## Syntaphilin (Snph), Rattus norvegicus

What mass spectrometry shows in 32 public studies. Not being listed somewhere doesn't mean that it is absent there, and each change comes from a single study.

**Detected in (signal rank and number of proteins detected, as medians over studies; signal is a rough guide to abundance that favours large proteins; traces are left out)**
- lateral septum	#650 of 3800 (1 study)
- cerebellar white matter	#980 of 4900 (1 study)
- hippocampus	#980 of 4400 (9 studies, middle half 930 to 1300)
- cerebral cortex	#1200 of 3900 (1 study)
- medial amygdala	#1400 of 4500 (1 study)
- trigeminal ganglion	#1400 of 4800 (1 study)
- cerebellum molecular layer	#1500 of 5100 (1 study)
- neocortex	#1400 of 3300 (1 study)
- spinal cord	#1800 of 5500 (4 studies, 1400 to 2400)
- medial prefrontal cortex	#1700 of 4500 (1 study)
- nucleus accumbens	#2000 of 5900 (2 studies, 1600 to 2400)
- spinal dorsal horn	#1100 of 1700 (1 study)
- brain	#1500 of 3100 (6 studies, 930 to 1900)
- frontal cortex	#2100 of 5800 (2 studies, 1300 to 3000)
- neurointermediate lobe of pituitary	#2500 of 7400 (2 studies)

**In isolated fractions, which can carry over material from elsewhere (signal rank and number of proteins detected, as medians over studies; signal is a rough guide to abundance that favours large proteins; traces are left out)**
- frontal cortex, synaptosomes	#790 of 6700 (1 study)
- hippocampus, synaptoneurosomes	#840 of 3800 (1 study)

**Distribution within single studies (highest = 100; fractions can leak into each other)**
- fractions of INS-1E cells: nucleus 100, membranes 11, whole 11

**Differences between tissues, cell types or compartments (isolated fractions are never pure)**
- nucleus vs total lysate — Rattus norvegicus INS-1E cells — 8.6× higher (n=3)
- liver vs brain — Rattus norvegicus — quantified only in brain (n=8, technical repeats)